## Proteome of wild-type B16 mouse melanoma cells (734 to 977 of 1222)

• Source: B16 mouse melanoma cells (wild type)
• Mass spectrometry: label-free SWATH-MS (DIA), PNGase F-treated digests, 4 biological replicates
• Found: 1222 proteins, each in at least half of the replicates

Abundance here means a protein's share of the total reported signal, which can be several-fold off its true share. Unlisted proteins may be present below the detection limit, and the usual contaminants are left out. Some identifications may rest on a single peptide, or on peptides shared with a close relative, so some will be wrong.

Gene	Name	Abundance (%)	Found in
Chchd4	Mitochondrial intermembrane space import and assembly protein 40	0.016	4/4
Rad23b	UV excision repair protein RAD23 homolog B	0.016	4/4
Rpl24	Large ribosomal subunit protein eL24	0.016	4/4
RTRAF	RNA transcription, translation and transport factor protein	0.016	4/4
Api5	Apoptosis inhibitor 5	0.016	3/4
Timm13	Mitochondrial import inner membrane translocase subunit Tim13	0.016	4/4
Rps27a	Ubiquitin-ribosomal protein eS31 fusion protein	0.016	4/4
Mki67	Proliferation marker protein Ki-67	0.016	4/4
Llph	Protein LLP homolog	0.016	4/4
Ppm1a	Protein phosphatase 1A	0.016	3/4
Edf1	Endothelial differentiation-related factor 1	0.016	4/4
Hddc2	5'-deoxynucleotidase HDDC2	0.016	4/4
Tfg	TFG protein	0.016	3/4
Uhrf1	E3 ubiquitin-protein ligase UHRF1	0.016	4/4
Ctsa	Lysosomal protective protein	0.016	4/4
Rps4x	Small ribosomal subunit protein eS4	0.016	4/4
Ssb	Lupus La protein homolog	0.016	4/4
Cst3	Cystatin-C	0.016	4/4
S100a10	Protein S100-A10	0.016	4/4
Dek	Protein DEK	0.016	4/4
Fdx1	Adrenodoxin, mitochondrial	0.016	4/4
Phb2	Prohibitin-2	0.016	4/4
Cstf1	Cleavage stimulation factor subunit 1	0.016	4/4
Atp6v1a	V-type proton ATPase catalytic subunit A	0.016	4/4
Rrs1	Ribosome biogenesis regulatory protein homolog	0.016	4/4
Sdf2l1	Stromal cell-derived factor 2-like protein 1	0.016	4/4
Tdp1	Tyrosyl-DNA phosphodiesterase 1	0.016	4/4
A0A087WNW3	Kinectin 1	0.016	4/4
Bop1	Ribosome biogenesis protein BOP1	0.016	4/4
Lims1	LIM and senescent cell antigen-like-containing domain protein	0.015	4/4
Snrpa1	U2 small nuclear ribonucleoprotein A'	0.015	4/4
Srsf10	Serine/arginine-rich splicing factor 10	0.015	4/4
Ostf1	Osteoclast-stimulating factor 1	0.015	4/4
Ldha	L-lactate dehydrogenase A chain	0.015	4/4
Nono	Non-POU domain-containing octamer-binding protein	0.015	4/4
Hprt1	Hypoxanthine-guanine phosphoribosyltransferase	0.015	4/4
Snrpd3	Small nuclear ribonucleoprotein Sm D3	0.015	4/4
Arglu1	Arginine and glutamate-rich protein 1	0.015	4/4
Arf3/Arf1	ADP-ribosylation factor 3	0.015	4/4
Matr3	Matrin-3	0.015	4/4
Rps8	Small ribosomal subunit protein eS8	0.015	4/4
Stx7	Syntaxin-7	0.015	4/4
Szrd1	SUZ RNA-binding domain-containing	0.015	4/4
Cct2	T-complex protein 1 subunit beta	0.015	4/4
Sart1	U4/U6.U5 tri-snRNP-associated protein 1	0.015	4/4
Rpl10	Large ribosomal subunit protein uL16	0.015	4/4
Ptgds	Prostaglandin-H2 D-isomerase	0.015	4/4
Polr2f	DNA-directed RNA polymerases I, II, and III subunit RPABC2	0.015	4/4
Fah	Fumarylacetoacetase	0.015	4/4
Plbd2	Putative phospholipase B-like 2	0.015	4/4
Pld3	5'-3' exonuclease PLD3	0.015	4/4
Rtcb	RNA-splicing ligase RtcB homolog	0.015	4/4
Glrx5	Glutaredoxin-related protein 5, mitochondrial	0.015	4/4
Dynll1/Dynll2	Dynein light chain 1, cytoplasmic	0.015	4/4
Gspt2/Gspt1	Eukaryotic peptide chain release factor GTP-binding subunit ERF3B	0.015	4/4
Bid	BH3-interacting domain death agonist	0.015	4/4
Tax1bp3	Tax1-binding protein 3	0.015	4/4
Txndc5	Thioredoxin domain-containing protein 5	0.015	4/4
Fv4	Retrovirus-related Env polyprotein from Fv-4 locus	0.014	4/4
Nup35	Nucleoporin NUP35	0.014	4/4
Rpp40	Ribonuclease P protein subunit p40	0.014	4/4
Rangap1	Ran GTPase-activating protein 1	0.014	4/4
Mrpl46	Large ribosomal subunit protein mL46	0.014	4/4
Hpca/Ncald	Neuron-specific calcium-binding protein hippocalcin	0.014	4/4
Cpne1	Copine-1	0.014	4/4
Raly	RNA-binding protein Raly	0.014	4/4
Arpc1b	Actin-related protein 2/3 complex subunit 1B	0.014	4/4
Cpox	Oxygen-dependent coproporphyrinogen-III oxidase, mitochondrial	0.014	4/4
Dld	Dihydrolipoyl dehydrogenase, mitochondrial	0.014	4/4
A0A6I8MWW2	DnaJ heat shock protein family (Hsp40) member C7	0.014	4/4
Psma3	Proteasome subunit alpha type-3	0.014	4/4
G3bp2	Ras GTPase-activating protein-binding protein 2	0.014	3/4
Nhp2	H/ACA ribonucleoprotein complex subunit 2	0.014	4/4
Nit1	Deaminated glutathione amidase	0.014	4/4
Tfam	Transcription factor A, mitochondrial	0.014	3/4
Septin7	Septin-7	0.014	4/4
Cltb	Clathrin light chain B	0.014	4/4
Ndufs6	NADH dehydrogenase [ubiquinone] iron-sulfur protein 6, mitochondrial	0.014	4/4
J3QN89	Angio-associated migratory protein	0.014	3/4
Ppic	Peptidyl-prolyl cis-trans isomerase C	0.014	3/4
Crmp1	Dihydropyrimidinase-related protein 1	0.014	4/4
Gaa	Lysosomal alpha-glucosidase	0.014	4/4
Actl6a	Actin-like protein 6A	0.014	4/4
Ubap2l	Ubiquitin-associated protein 2-like	0.014	4/4
Pym1	Partner of Y14 and mago	0.014	4/4
G5E8E1	Leucine rich repeat (in FLII) interacting protein 1	0.014	4/4
Mix23	Protein MIX23	0.014	4/4
Nr2c2ap	Nuclear receptor 2C2-associated protein	0.014	4/4
Dnmt1	DNA (cytosine-5)-methyltransferase 1	0.013	4/4
Psip1	PC4 and SFRS1-interacting protein	0.013	4/4
Eif3g	Eukaryotic translation initiation factor 3 subunit G	0.013	3/4
Ppa2	Inorganic pyrophosphatase 2, mitochondrial	0.013	4/4
Arsb	Arylsulfatase B	0.013	4/4
Npc2	NPC intracellular cholesterol transporter 2	0.013	4/4
Glrx3	Glutaredoxin-3	0.013	3/4
Cyc1	Cytochrome c1, heme protein, mitochondrial	0.013	4/4
Aimp1	Aminoacyl tRNA synthase complex-interacting multifunctional protein 1	0.013	4/4
Psmc3	26S proteasome regulatory subunit 6A	0.013	4/4
Uba1	Ubiquitin-like modifier-activating enzyme 1	0.013	4/4
Snx3	Sorting nexin-3	0.013	4/4
Glud1	Glutamate dehydrogenase 1, mitochondrial	0.013	4/4
Ciapin1	Anamorsin	0.013	4/4
Khdrbs1	KH domain-containing, RNA-binding, signal transduction-associated protein 1	0.013	4/4
Septin8	Septin-8	0.013	4/4
Hnrnph1	Heterogeneous nuclear ribonucleoprotein H	0.013	4/4
Naxd	ATP-dependent (S)-NAD(P)H-hydrate dehydratase	0.013	4/4
Eps8	Epidermal growth factor receptor kinase substrate 8	0.013	4/4
Tcerg1	Transcription elongation regulator 1	0.013	4/4
Sf3b1	Splicing factor 3B subunit 1	0.013	4/4
Ppp1r7	Protein phosphatase 1 regulatory subunit 7	0.013	4/4
Cdk14/Cdk1	Cyclin-dependent kinase 14	0.013	4/4
Akt1s1	Proline-rich AKT1 substrate 1	0.013	4/4
Psmd11	26S proteasome non-ATPase regulatory subunit 11	0.013	4/4
Bag3	BAG family molecular chaperone regulator 3	0.013	4/4
Chmp5	Charged multivesicular body protein 5	0.013	3/4
Rpl37a	Large ribosomal subunit protein eL43	0.013	4/4
Rpl38	Large ribosomal subunit protein eL38	0.013	4/4
Rrm2	Ribonucleoside-diphosphate reductase subunit M2	0.013	4/4
Eif4ebp1	Eukaryotic translation initiation factor 4E-binding protein 1	0.013	4/4
Slc3a2	Amino acid transporter heavy chain SLC3A2	0.013	4/4
Ndufs1	NADH-ubiquinone oxidoreductase 75 kDa subunit, mitochondrial	0.013	4/4
Rps13	Small ribosomal subunit protein uS15	0.013	4/4
Ndufv1	NADH dehydrogenase [ubiquinone] flavoprotein 1, mitochondrial	0.013	4/4
Timm8b	Mitochondrial import inner membrane translocase subunit Tim8 B	0.012	4/4
Rpl22l1	Ribosomal protein eL22-like 1	0.012	4/4
Nras	GTPase NRas	0.012	4/4
Mrps18b	Small ribosomal subunit protein mS40	0.012	4/4
Arl3	ADP-ribosylation factor-like protein 3	0.012	4/4
Naxe	NAD(P)H-hydrate epimerase	0.012	4/4
Eif1a	Eukaryotic translation initiation factor 1A	0.012	4/4
Nit2	Omega-amidase NIT2	0.012	4/4
Hmgn2	Non-histone chromosomal protein HMG-17	0.012	4/4
Cmpk1	UMP-CMP kinase	0.012	4/4
Rps6	Small ribosomal subunit protein eS6	0.012	4/4
Ywhah	14-3-3 protein eta	0.012	4/4
Akr1b8	Aldose reductase-related protein 2	0.012	4/4
Eif4g2	Eukaryotic translation initiation factor 4 gamma 2	0.012	3/4
Cltc	Clathrin heavy chain 1	0.012	4/4
Psmb5	Proteasome subunit beta type-5	0.012	4/4
Ppif	Peptidyl-prolyl cis-trans isomerase F, mitochondrial	0.012	4/4
Arpc2	Actin-related protein 2/3 complex subunit 2	0.012	4/4
Nup43	Nucleoporin Nup43	0.012	4/4
Dnajb11	DnaJ homolog subfamily B member 11	0.012	4/4
Rrp9	U3 small nucleolar RNA-interacting protein 2	0.012	4/4
Rps11	Small ribosomal subunit protein uS17	0.012	4/4
Nif3l1	NIF3-like protein 1	0.012	4/4
Hnrnpul1	Heterogeneous nuclear ribonucleoprotein U-like protein 1	0.012	4/4
Uqcrc1	Cytochrome b-c1 complex subunit 1, mitochondrial	0.012	4/4
Bola1	BolA-like protein 1	0.012	4/4
Triap1	TP53-regulated inhibitor of apoptosis 1	0.012	4/4
Nrcam	Neuronal cell adhesion molecule	0.012	4/4
Rps9	Small ribosomal subunit protein uS4	0.012	3/4
Ruvbl2	RuvB-like 2	0.012	4/4
Crk	Adapter molecule crk	0.012	4/4
Dnajc9	DnaJ homolog subfamily C member 9	0.012	4/4
Psme1	Proteasome activator complex subunit 1	0.012	4/4
Atad1	Outer mitochondrial transmembrane helix translocase	0.012	4/4
Znf593	Zinc finger protein 593	0.012	4/4
Actr1a/Actr1b	Alpha-centractin	0.012	4/4
Hirip3	HIRA-interacting protein 3	0.011	4/4
Tra2a	Transformer-2 protein homolog alpha	0.011	4/4
Aacs	Acetoacetyl-CoA synthetase	0.011	4/4
Mthfd2	Bifunctional methylenetetrahydrofolate dehydrogenase/cyclohydrolase, mitochondrial	0.011	4/4
Txndc17	Thioredoxin domain-containing protein 17	0.011	4/4
Zranb2	Zinc finger Ran-binding domain-containing protein 2	0.011	4/4
Ddx27	Probable ATP-dependent RNA helicase DDX27	0.011	3/4
Ddost	Dolichyl-diphosphooligosaccharide--protein glycosyltransferase 48 kDa subunit	0.011	4/4
Atp1a1	Sodium/potassium-transporting ATPase subunit alpha-1	0.011	4/4
Dazap1	DAZ-associated protein 1	0.011	4/4
Rps23	Small ribosomal subunit protein uS12	0.011	4/4
Troap	Tastin	0.011	3/4
Pfas	Phosphoribosylformylglycinamidine synthase	0.011	4/4
Rps18	Small ribosomal subunit protein uS13	0.011	4/4
Rpl27a	Large ribosomal subunit protein uL15	0.011	4/4
Sugt1	Protein SGT1 homolog	0.011	4/4
Lsm2	U6 snRNA-associated Sm-like protein LSm2	0.011	4/4
Snrpc	U1 small nuclear ribonucleoprotein C	0.011	4/4
Bclaf1	Bcl-2-associated transcription factor 1	0.011	4/4
Prdx5	Peroxiredoxin-5, mitochondrial	0.011	4/4
Cnpy3	Protein canopy homolog 3	0.011	4/4
Poldip3	Polymerase delta-interacting protein 3	0.011	4/4
Nifk	MKI67 FHA domain-interacting nucleolar phosphoprotein	0.011	3/4
Sparc	SPARC	0.011	4/4
Mlec	Malectin	0.011	4/4
Cyb5b	Cytochrome b5 type B	0.011	4/4
Ssr1	Translocon-associated protein subunit alpha	0.011	4/4
Ccdc25	Coiled-coil domain-containing protein 25	0.011	4/4
Dnajc8	DnaJ homolog subfamily C member 8	0.011	4/4
Apoe	Apolipoprotein E	0.011	4/4
Eif2a	Eukaryotic translation initiation factor 2A	0.011	4/4
Pnkp	Bifunctional polynucleotide phosphatase/kinase	0.011	3/4
Ppp1r14b	Protein phosphatase 1 regulatory subunit 14B	0.011	4/4
Pcm1	Pericentriolar material 1 protein	0.011	3/4
Gnb1	Guanine nucleotide-binding protein G(I)/G(S)/G(T) subunit beta-1	0.01	4/4
Adss1	Adenylosuccinate synthetase isozyme 1	0.01	3/4
Pbdc1	Protein PBDC1	0.01	4/4
Psmb4	Proteasome subunit beta type-4	0.01	4/4
Apip	Methylthioribulose-1-phosphate dehydratase	0.01	4/4
Eif3a	Eukaryotic translation initiation factor 3 subunit A	0.01	4/4
Cpsf7	Cleavage and polyadenylation specificity factor subunit 7	0.01	4/4
Adk	Adenosine kinase	0.01	4/4
Gcsh	Glycine cleavage system H protein, mitochondrial	0.01	4/4
Slc12a7	Solute carrier family 12 member 7	0.01	3/4
Hsd17b4	Peroxisomal multifunctional enzyme type 2	0.01	4/4
Idh3a	Isocitrate dehydrogenase [NAD] subunit alpha, mitochondrial	0.01	4/4
Rpl17	Large ribosomal subunit protein uL22	0.0099	4/4
Cdc5l	Cell division cycle 5-like protein	0.0099	4/4
Rpl21	Large ribosomal subunit protein eL21	0.0099	4/4
Acyp1	Acylphosphatase-1	0.0099	4/4
Ndufb11	NADH dehydrogenase [ubiquinone] 1 beta subcomplex subunit 11, mitochondrial	0.0099	3/4
Twsg1	Twisted gastrulation protein homolog 1	0.0099	3/4
Exosc5	Exosome complex component RRP46	0.0098	4/4
Sh3bgrl3	SH3 domain-binding glutamic acid-rich-like protein 3	0.0098	4/4
Lamp2	Lysosome-associated membrane glycoprotein 2	0.0098	3/4
Brk1	Protein BRICK1	0.0098	4/4
M6pr	Cation-dependent mannose-6-phosphate receptor	0.0098	4/4
Dnaja2	DnaJ homolog subfamily A member 2	0.0097	4/4
Nucb2	Nucleobindin-2	0.0097	4/4
Gmpr2	GMP reductase 2	0.0097	4/4
Hk1	Hexokinase-1	0.0096	4/4
Snu13	NHP2-like protein 1	0.0096	4/4
Drc3	Dynein regulatory complex subunit 3	0.0095	3/4
Tsc22d1	TSC22 domain family protein 1	0.0094	2/4
Gla	Alpha-galactosidase A	0.0094	4/4
Atp5me	ATP synthase F(0) complex subunit e, mitochondrial	0.0094	4/4
Kpnb1	Importin subunit beta-1	0.0094	4/4
Amacr	Alpha-methylacyl-CoA racemase	0.0093	4/4
Eif3d	Eukaryotic translation initiation factor 3 subunit D	0.0093	4/4
Ctnnb1	Catenin beta-1	0.0093	4/4
Bud31	Protein BUD31 homolog	0.0093	4/4
Csnk2b	Casein kinase II subunit beta	0.0092	4/4
Mrpl2	Large ribosomal subunit protein uL2m	0.0092	3/4
Rabep2	Rab GTPase-binding effector protein 2	0.0092	4/4
A2AJ72	Far upstream element (FUSE) binding protein 3	0.0092	4/4
Mcm2	DNA replication licensing factor MCM2	0.0092	4/4
Ddx3x	ATP-dependent RNA helicase DDX3X	0.0092	4/4
Cs	Citrate synthase, mitochondrial	0.0092	4/4
Sod2	Superoxide dismutase [Mn], mitochondrial	0.0092	3/4
Wdr12	Ribosome biogenesis protein WDR12	0.0091	4/4
Pepd	Xaa-Pro dipeptidase	0.0091	3/4
Clic1	Chloride intracellular channel protein 1	0.009	3/4
Lig1	DNA ligase 1	0.009	4/4
Nars1	Asparagine--tRNA ligase, cytoplasmic	0.009	4/4
Cndp2	Cytosolic non-specific dipeptidase	0.0089	4/4